NLRP2, NACHT, LRR and PYD domains-containing protein 2 in Homo sapiens

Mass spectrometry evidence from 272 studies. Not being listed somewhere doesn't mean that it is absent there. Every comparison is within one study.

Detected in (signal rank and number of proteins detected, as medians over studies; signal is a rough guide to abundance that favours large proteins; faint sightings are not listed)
oocytes; no. 5 of 1900 (1 study)
2-cell embryo; no. 13 of 6100 (1 study)
germinal vesicle oocytes; no. 16 of 6000 (1 study)
blastocyst; no. 33 of 5800 (1 study)
trophectoderm-like cells; no. 62 of 8600 (1 study)
embryo; no. 68 of 1200 (1 study)
trophoblast stem cells; no. 210 of 5200 (2 studies, 97 to 330)
urothelial tumoroids; no. 200 of 3800 (1 study)
ACH-3P cells; no. 190 of 2600 (1 study)
BeWo b30 cells; no. 260 of 4000 (1 study)
placenta barrier model; no. 350 of 7000 (1 study)
GP2d cells; no. 380 of 6200 (1 study)
maternal-fetal contact region; no. 180 of 1200 (1 study)
H9 embryonic stem cells; no. 380 of 4600 (1 study)
NCI-H1568 cells; no. 500 of 7200 (1 study)
endometrial organoids; no. 200 of 1100 (1 study)
2102Ep cells; no. 390 of 3200 (1 study)
A549-hACE2 cells (Homo sapiens with Severe acute respiratory syndrome coronavirus 2); no. 640 of 6700 (1 study)
urothelial tumor cells; no. 480 of 3700 (1 study)
SCaBER cells; no. 600 of 5400 (1 study)
A549-hACE2 cells; no. 680 of 6700 (1 study)
stem cell-derived cerebral organoids; no. 720 of 5600 (1 study)
RC-K8 cells; no. 890 of 7800 (1 study)
embryoid bodies; no. 860 of 7200 (1 study)
A549 cells (Homo sapiens with Simian adenovirus Y25 with Severe acute respiratory syndrome coronavirus 2); no. 850 of 6400 (1 study)
NCI-H838 cells; no. 620 of 3100 (1 study)
embryonic stem cells; no. 1000 of 7200 (5 studies, 440 to 1200)
A549 cells (Homo sapiens with Influenza B virus); no. 860 of 5300 (1 study)
SD-1 cells; no. 940 of 5700 (1 study)
MDA-MB-468 cells; no. 1000 of 6700 (3 studies, 160 to 1300)
melanoma; no. 1100 of 7300 (1 study)
induced pluripotent stem cells; no. 1200 of 7800 (6 studies, 220 to 4500)
HPAC cells; no. 880 of 4300 (2 studies, 870 to 890)
SK-BR-3 cells; no. 1000 of 5600 (1 study)
MDA-MB-231-LM2 cells; no. 1100 of 5600 (1 study)
BT-474 cells; no. 1100 of 5800 (4 studies, 190 to 1600)
ovarian clear cell carcinoma cells; no. 1200 of 6100 (1 study)
A549 cells (Homo sapiens with Influenza A virus); no. 1300 of 7100 (4 studies, 1000 to 1400)
A431 cells; no. 1300 of 6200 (4 studies, 880 to 2700)
H460 cells; no. 1300 of 6500 (1 study)
Calu-3 cells (Homo sapiens with Severe acute respiratory syndrome coronavirus 2); no. 1400 of 7400 (4 studies, 750 to 2100)
iPS cells; no. 1000 of 3800 (4 studies, 470 to 1200)
KBM-7 cells; no. 1500 of 7500 (1 study)
A549 cells; no. 1400 of 6400 (25 studies, middle half 1000 to 2000)
HaCaT cells (Homo sapiens with Human alphaherpesvirus 1); no. 1300 of 5800 (1 study)
iPSC-derived cardiomyocyte differentiation culture; no. 1200 of 4400 (1 study)
placenta; no. 700 of 1600 (1 study)
foreskin fibroblasts; no. 1700 of 9000 (1 study)
T47D cells; no. 1300 of 4800 (7 studies, 170 to 2600)
H441 cells; no. 1600 of 7700 (2 studies, 1300 to 2000)
HBEC3-KT cells; no. 1300 of 4600 (1 study)
pancreatic duct-like organoids; no. 1300 of 4200 (1 study)
A431/CCKBR cells; no. 1200 of 3500 (1 study)
A549-ACE2 cells (Homo sapiens with Severe acute respiratory syndrome coronavirus 2); no. 1500 of 6000 (2 studies, 860 to 2200)
RT-112 cells; no. 1000 of 2600 (2 studies, 560 to 1500)
Caco-2 cells (Homo sapiens with Severe acute respiratory syndrome coronavirus 2); no. 1400 of 5100 (4 studies, 1000 to 1500)
A549-ACE2 cells; no. 1600 of 6000 (2 studies, 980 to 2200)
Caco-2 cells; no. 1400 of 4900 (4 studies, 940 to 2500)
HaCaT cells; no. 1400 of 4900 (6 studies, 900 to 1800)
subcutaneous adipose tissue; no. 1300 of 3900 (1 study)
HCT116 cells; no. 1600 of 5600 (30 studies, middle half 1200 to 2400)
A549 cells (Homo sapiens with Severe acute respiratory syndrome coronavirus 2); no. 1400 of 4100 (4 studies, 1200 to 1800)
HCT-15 cells; no. 1700 of 5400 (1 study)
Calu-3 cells; no. 2100 of 7400 (2 studies, 2000 to 2100)
JeKo-1 cells; no. 1800 of 5500 (1 study)
N/TERT keratinocytes; no. 1700 of 4700 (1 study)
SCC61 cells; no. 1400 of 3300 (1 study)
TT cells; no. 2200 of 8100 (1 study)
HMy2.C1R cells; no. 2200 of 7700 (1 study)
SKOV3-IP1 cells; no. 2000 of 6300 (1 study)
patient-derived tumoroids; no. 2100 of 6600 (1 study)
OE19 cells; no. 1500 of 3200 (1 study)
prostate cancer organoids; no. 2200 of 7100 (1 study)
kidney tubular epithelial cells; no. 2500 of 9200 (1 study)
Huh7 cells (Homo sapiens with Severe acute respiratory syndrome coronavirus 2); no. 1700 of 4200 (1 study)
cancer cell lines; no. 2400 of 7300 (1 study)
A549 cells (Homo sapiens with Human adenovirus C serotype 5); no. 2100 of 5600 (1 study)
A549-ACE2 cells (Homo sapiens with Severe acute respiratory syndrome-related coronavirus); no. 2200 of 5700 (1 study)
A673 cells; no. 2300 of 6300 (1 study)
MCF7 and T47D cells; no. 2500 of 7400 (1 study)
OPM-2 cells; no. 2600 of 8100 (1 study)
skin organoid epidermis; no. 2500 of 7100 (1 study)
keratinocytes; no. 1900 of 4300 (3 studies, 1700 to 2200)
KURAMOCHI cells; no. 2100 of 5100 (1 study)
colon organoids; no. 2200 of 5100 (2 studies, 1300 to 3000)
SK-OV-3 cells; no. 2200 of 4900 (1 study)
epidermis of skin equivalent; no. 1900 of 3700 (1 study)
LNCaP cells; no. 2500 of 6300 (5 studies, 1600 to 3400)
cultured cancer cells; no. 2900 of 8300 (1 study)
DLD-1 cells; no. 2100 of 4200 (8 studies, middle half 1700 to 2400)
K562 cells; no. 2700 of 6900 (18 studies, middle half 1900 to 3200)
iPSC-derived microglia; no. 2700 of 6700 (2 studies, 1200 to 4200)
urothelial cells; no. 2900 of 7500 (1 study)
urothelial cells (Homo sapiens with BK polyomavirus); no. 2900 of 7500 (1 study)
A2780 cells; no. 2900 of 7300 (3 studies, 1700 to 5300)
colon cancer cells; no. 2600 of 6100 (1 study)
THP-1 cells; no. 2600 of 6100 (4 studies, 2000 to 3400)
retinal pigment epithelium; no. 2900 of 7100 (1 study)
skin; no. 2000 of 3400 (1 study)
OECM-1 cells; no. 2800 of 6700 (1 study)
cerebral organoids; no. 2500 of 5100 (2 studies, 1800 to 3300)
U2OS cells; no. 2900 of 6700 (5 studies, 1600 to 4500)
urinary bladder; no. 2400 of 4600 (1 study)
OV81.2 cells; no. 3100 of 7200 (1 study)
EGI-1 cells; no. 2800 of 5800 (1 study)
Patu-T cells; no. 1900 of 2800 (1 study)
LS180 cells; no. 3900 of 11000 (1 study)
T cells; no. 2600 of 4800 (2 studies, 2400 to 2700)
intestinal epithelial cell monolayers; no. 2800 of 5500 (1 study)
Burkitt lymphoma tumor; no. 2700 of 4900 (1 study)
breast tumor; no. 3100 of 6700 (1 study)
cardiac microtissue; no. 2200 of 3300 (1 study)
MDA-MB-231 cells; no. 3200 of 6700 (8 studies, middle half 2700 to 3800)
iPSC-derived retinal pigment epithelium; no. 3500 of 7600 (1 study)
colon goblet cells; no. 3300 of 6800 (1 study)
bronchial epithelial cells (Homo sapiens with Severe acute respiratory syndrome-related coronavirus); no. 3000 of 5400 (1 study)
bronchial epithelial cells (Homo sapiens with Severe acute respiratory syndrome coronavirus 2); no. 3000 of 5400 (1 study)
esophagus; no. 3200 of 5900 (2 studies, 2500 to 3900)
bronchial epithelial cells; no. 3100 of 5500 (1 study)
exocrine pancreas parenchyma; no. 3200 of 5900 (1 study)
lung; no. 4000 of 8800 (3 studies, 2700 to 7200)
ovarian carcinoma; no. 2800 of 4400 (1 study)
gastric cancer cell lines; no. 3700 of 7500 (1 study)
BT-549 cells; no. 3000 of 4800 (1 study)
VCaP cells; no. 3600 of 7100 (1 study)
microglia; no. 3700 of 7200 (1 study)
intestinal organoid monolayers (Homo sapiens with microbial community); no. 3400 of 6300 (1 study)
endometrium; no. 2800 of 4000 (1 study)
enteroids; no. 3500 of 6300 (1 study)
jejunal enteroids; no. 3600 of 6700 (1 study)
H1299 cells; no. 3800 of 7500 (2 studies, 2700 to 4900)
SK-MEL-2 cells; no. 3600 of 6600 (1 study)
prostate cancer cells; no. 4100 of 8400 (2 studies, 3900 to 4200)
SIG-M5 cells; no. 3400 of 5800 (1 study)
SK-MEL-28 cells; no. 4700 of 11000 (1 study)
organotypic epidermis; no. 3700 of 6700 (1 study)
SET-2 cells; no. 3500 of 5900 (1 study)
LNCaP AI cells; no. 3800 of 6700 (1 study)
ERα-CALUX cells; no. 3200 of 4700 (1 study)
N/TERT-1 keratinocytes; no. 4000 of 6900 (1 study)
HEL92.1.7 cells; no. 3700 of 5800 (1 study)
NCI-H23 cells; no. 3800 of 6100 (2 studies, 2200 to 5400)
pancreatic tumor; no. 4300 of 7600 (1 study)
HEK293 cells; no. 4300 of 7500 (2 studies, 2400 to 6200)
NALM-6 cells; no. 4500 of 8100 (1 study)
ovarian tumor; no. 4300 of 7300 (3 studies, 3900 to 4600)
LM2 cells; no. 4300 of 7400 (1 study)
iPSC-derived astrocytes; no. 4200 of 6900 (2 studies, 4000 to 4500)
low-grade serous ovarian carcinoma cell lines; no. 3800 of 5500 (1 study)
iPSC-derived neurons; no. 4300 of 6600 (1 study)
SU.86.86 cells; no. 4700 of 7900 (1 study)
CD8+ CAR-T cells; no. 4300 of 6400 (1 study)
cardiac organoids; no. 4500 of 6600 (1 study)
Huh7 cells; no. 5400 of 9000 (2 studies, 3700 to 7000)
lentoid bodies; no. 5300 of 8700 (1 study)
head and neck squamous cell carcinoma tumor; no. 5600 of 9200 (1 study)
1321N1 cells; no. 6500 of 11000 (1 study)

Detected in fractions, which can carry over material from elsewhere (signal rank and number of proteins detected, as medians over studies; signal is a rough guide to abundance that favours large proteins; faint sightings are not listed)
naive pluripotent stem cells, chromatin; no. 170 of 5600 (1 study)
16HBE14o- cells, microvesicles; no. 300 of 3800 (1 study)
JEG-3 cells, extracellular vesicles; no. 300 of 1600 (1 study)
16HBE14o- cells, microvesicles (Homo sapiens with Mycobacteroides abscessus); no. 540 of 4500 (1 study)
JEG-3 cells, extracellular vesicles (Homo sapiens with Zika virus); no. 420 of 1600 (1 study)
C-33 A cells, cytoplasm; no. 540 of 2300 (1 study)
NCCIT cells, membranes; no. 750 of 3400 (1 study)
K562 cells, NP-40-soluble fraction; no. 1300 of 5400 (1 study)

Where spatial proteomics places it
cytosol; A549 cells

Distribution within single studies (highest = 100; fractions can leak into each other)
HCC1419 cells 100, T47D cells 92, HCC38 cells 88, MDA-MB-157 cells 66, down to MCF7 cells 27
MDA-MB-468 cells 100, MDA-MB-231 cells 23, HCC1937 cells 12, MDA-MB-453 cells 12, down to HCC2157 cells 11
induced pluripotent stem cells 100, embryoid bodies 42, foreskin fibroblasts 10
induced pluripotent stem cells 100, HT-29 cells 14, RKO cells 9
embryonic stem cells 100, embryoid bodies 58, foreskin fibroblasts 40
embryoid bodies 100, embryonic stem cells 70, foreskin fibroblasts 32
SD-1 cells 100, THP-1 cells 13, SIG-M5 cells 12, SET-2 cells 12, down to PLB-985 cells 1
CCRF-SB cells 100, TANOUE cells 100, REH cells 62, CCRF-HSB-2 cells 58, down to MOLT-16 cells 2
TT cells 100, SU.86.86 cells 18, KYSE-270 cells 6
2102Ep cells 100, embryonic stem cells 90
HCT116 cells 100, U2OS cells 24, HEK293T cells 5, RPE1 cells 3
A431 cells 100, SK-MEL-2 cells 25, K562 cells 8
HPAC cells 100
A549 cells 100, U2OS cells 28, K562 cells 13, LNCaP cells 9, down to GAMG cells 1
PLC/PRF/5 cells 100, Huh-6 cells 99, HuH-1 cells 46, PH5CH cells 20, down to SNU-182 cells 1
KURAMOCHI cells 100, SK-OV-3 cells 93, A2780 cells 53, JHOC-5 cells 31
K562 cells 100, NOMO-1 cells 41, MOLM-16 cells 21

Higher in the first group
BRAF-inhibitor-resistant human A375R melanoma cells selected with PLX4032 vs human A375 melanoma cells; BRAF-inhibitor-resistant A375R vs parental A375, both DMSO-treated: quantified only in A375R DMSO (n=4)
adrenal gland tissue from children; adrenocortical tumour vs normal adrenal tissue: 2.3× (n=32)
primary B cells isolated from human peripheral blood and cultured; EBV infection (2 days) vs uninfected: 1.8× (n=3)
primary B cells isolated from human peripheral blood and cultured; EBV infection (4 days) vs uninfected: 2.7× (n=3)
primary B cells isolated from human peripheral blood and cultured; EBV infection (7 days) vs uninfected: 2.6× (n=3)
primary B cells isolated from human peripheral blood and cultured; EBV infection (14 days) vs uninfected: 2.7× (n=3)
primary B cells isolated from human peripheral blood and cultured; EBV infection (28 days) vs uninfected: 2.5× (n=3)
human Calu-3 cells; SARS-CoV-2 infection (24 h) vs mock: 1.7× (n=3)
embryoid bodies differentiated from human HS980 embryonic stem cells vs human HS980 embryonic stem cells; embryoid body differentiation vs undifferentiated stem cells: 1.4× (n=3)
human H9 embryonic stem cells grown on Matrigel after passage on mouse feeder fibroblasts; DAP5 shRNA knockdown vs non-targeting shRNA: 2.4× (n=4)
laser-microdissected epithelial cells from human fallopian tube lesions and high-grade serous carcinoma; invasive carcinoma vs FOXJ1-negative epithelium: 3.7× (n=6)
human foreskin fibroblast line hFF; SBDS siRNA vs AllStars control siRNA, 2 days: 1.7× (n=3)
human HCT116 colorectal cancer cells; BRG1 knockout after 8 months vs early time point: 1.4× (n=2)
human HCT116 colorectal cancer cells; CSC-enriched spheroids in serum-free 3D culture vs adherent parental cells in serum-containing medium: 2.4× (n=3)
day-12 induced neurons derived from human H9 embryonic stem cells; ATG12 knockout vs wild type: 1.4× (n=3)
human H9 embryonic stem cell-derived induced neurons at day 20 of differentiation; ATG12 knockout vs wild type: 1.3× (n=4)
human induced pluripotent stem cells 201B7 vs human dermal fibroblasts HDF1388 in culture; iPSC 201B7 vs parental dermal fibroblasts: 7.1× (n=3)
monocyte-derived myeloid cells from healthy human blood donors; CAF-induced MDSC vs immature dendritic cells: 2.1× (n=3)
laser-microdissected cells from formalin-fixed prostate tissue of a patient with signet ring cell carcinoma; signet ring carcinoma cells vs non-cancerous epithelial cells: 2.4× (n=3)
human induced pluripotent stem cell-derived retinal pigment epithelium monolayers; 48 h after enzymatic dissociation vs undissociated monolayer: 1.7× (n=3)

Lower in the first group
human 22Rv1 prostate cancer cells vs human RWPE-1 benign prostate epithelial cells; 22Rv1 prostate cancer cells vs benign RWPE-1 cells, both in MEM: quantified only in RWPE-1 MEM (n=3)
BRAF-inhibitor-resistant human A375R melanoma cells selected with PLX4032; CR-1-31-B (10 nM, 36 h) vs DMSO: 1.7× (n=4)
cultured human cells; covalent PIN1 inhibitor CL41 vs DMSO: 1.6× (n=2)
cultured human cells; covalent PIN1 inhibitor CL71 vs DMSO: 1.3× (n=2)
human neural stem cells differentiated in culture for 14 days vs human neural stem cells in culture; 14 days of differentiation (PBS) vs undifferentiated: 1.8× (n=3)
embryoid bodies differentiated from human hi12 iPSCs vs human hi12 induced pluripotent stem cells; embryoid bodies vs iPSCs: 2.3× (n=3)
embryoid bodies differentiated from human H9 embryonic stem cells vs human H9 embryonic stem cells; embryoid body differentiation vs undifferentiated stem cells: 1.8× (n=3)
human HCT116 colorectal cancer cells; miR-195-5p mimic vs negative control mimic: 1.7× (n=3)
human HCT116 colorectal cancer cells; miR-497-5p mimic vs negative control mimic: 1.5× (n=3)
human HT29 colorectal cancer cells; PHD2 and GSTP1 double knockout vs control: 1.8× (n=3)
human hiPSC-derived Ngn2-induced neurons vs human hiPSCs; Ngn2-induced neurons (18 days) vs hiPSCs: 17× (n=2)
human iPSC-derived NGN2-induced glutamatergic neurons; differentiation time point 10 vs time point 1: 2.5× (n=2)
H9 human embryonic stem cells differentiating into induced neurons by NGN2 induction; day 2 vs day 0 of neuronal differentiation: 2.8× (n=2)
H9 human embryonic stem cells differentiating into induced neurons by NGN2 induction; day 4 vs day 0 of neuronal differentiation: 6.1× (n=2)
H9 human embryonic stem cells differentiating into induced neurons by NGN2 induction; day 6 vs day 0 of neuronal differentiation: 8.7× (n=2)
H9 human embryonic stem cells differentiating into induced neurons by NGN2 induction; day 8 vs day 0 of neuronal differentiation: 9× (n=2); this study has 7 more such comparisons
human Ff-I01 iPSCs differentiated into hepatocyte-like cells in 2D culture; day 4 of differentiation vs day 0 iPSCs: 2.4× (n=2)
human Ff-I01 iPSCs differentiated into hepatocyte-like cells in 2D culture; day 7 of differentiation vs day 0 iPSCs: 3.3× (n=3)
human Ff-I01 iPSCs differentiated into hepatocyte-like cells in 2D culture; day 9 of differentiation vs day 0 iPSCs: 2.6× (n=3)
human Ff-I01 iPSCs differentiated into hepatocyte-like cells in 2D culture; day 11 of differentiation vs day 0 iPSCs: 3.1× (n=3); this study has 3 more such comparisons
human K029A melanoma cells; chronic BRAF-inhibitor resistant vs parental, both DMSO-treated: 11× (n=3)
human K562 cells with SNORD127 gene inactivated; PMA vs untreated, in SNORD127-inactivated cells: 1.5× (n=3)
human K562 cells with SNORD98 gene inactivated; PMA vs untreated, in SNORD98-inactivated cells: 1.6× (n=4)
human K562 cells with SNORD91A gene inactivated; PMA vs untreated, in SNORD91A-inactivated cells: 2× (n=4)
human LNCaP prostate cancer cells vs human RWPE-1 benign prostate epithelial cells; LNCaP prostate cancer cells vs benign RWPE-1 cells, both in MEM: 1.9× (n=3)
human LNCaP cells; compound T (48 h) vs DMSO: 1.5× (n=3)
human PaTu-8902 pancreatic cancer cells; 5 uM brequinar (24 h) vs DMSO: 1.3× (n=3)
human PaTu-8902 pancreatic cancer cells; 500 nM brequinar (7 days) vs DMSO: 1.9× (n=3)
human PaTu-8902 pancreatic cancer cells; 5 uM brequinar (7 days) vs DMSO: 2.3× (n=3)
human PC3 prostate cancer cells vs human RWPE-1 benign prostate epithelial cells; PC3 prostate cancer cells vs benign RWPE-1 cells, both in MEM: quantified only in RWPE-1 MEM (n=3)
human ReNcell neural stem cells differentiated into neurons; day 8 vs day 0 of neuronal induction, 2D culture: 2× (n=2)
human ReNcell neural stem cells differentiated into neurons; day 18 vs day 0 of neuronal induction, 2D culture: 1.7× (n=2)
human RWPE-1 benign prostate epithelial cells; KSFM vs MEM culture medium in RWPE-1 cells: 1.7× (n=3)
human pluripotent stem cells differentiating into cerebral organoids; 4 days vs 0 min of differentiation: 1.5× (n=4)
human pluripotent stem cells differentiating into cerebral organoids; 8 days vs 0 min of differentiation: 1.7× (n=4)
human U-2 OS osteosarcoma cells; 32 °C vs 37 °C in non-silencing control cells: quantified only in control 37 °C (n=4)
human U2OS cells; EL133 vs DMSO: 1.5× (n=4)

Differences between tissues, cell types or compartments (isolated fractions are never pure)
Homo sapiens; embryonal carcinoma cells vs foreskin fibroblasts: quantified only in EC cells (n=3)
Homo sapiens; embryonic stem cells vs foreskin fibroblasts: quantified only in hESCs (n=3)
Homo sapiens; fibroblasts vs iPSCs: 9.4× lower (n=3)
Homo sapiens; foreskin fibroblasts vs H9 embryonic stem cells: 2.5× lower (n=3)
Homo sapiens; foreskin fibroblasts vs HS980 embryonic stem cells: 2.2× lower (n=3)
Homo sapiens; HCT116 vs HCT15 cells, both with BSA vehicle: 1.5× higher (n=6)
Homo sapiens; HT-29 cells vs iPSCs: 7.2× lower (n=3)
Homo sapiens; KURAMOCHI vs OVSAHO cells: quantified only in KURAMOCHI (n=6)
Homo sapiens; RKO cells vs iPSCs: 11× lower (n=3)